## CKMT1A – Uncharacterized protein, Canis lupus

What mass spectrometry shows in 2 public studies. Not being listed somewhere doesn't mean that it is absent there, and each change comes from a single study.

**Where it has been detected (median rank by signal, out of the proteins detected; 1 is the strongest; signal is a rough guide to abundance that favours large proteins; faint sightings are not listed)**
mammary tumor	rank 1300 of 2000 (1 study)

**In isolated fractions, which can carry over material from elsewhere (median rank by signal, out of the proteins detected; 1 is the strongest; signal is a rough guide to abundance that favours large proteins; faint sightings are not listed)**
cecum, mucus	rank 100 of 2700 (1 study)
jejunum, mucus	rank 140 of 3500 (1 study)
distal colon, mucus	rank 150 of 3600 (1 study)
proximal colon, mucus	rank 150 of 3200 (1 study)
duodenum, mucus	rank 160 of 3300 (1 study)
ileum, mucus	rank 200 of 3100 (1 study)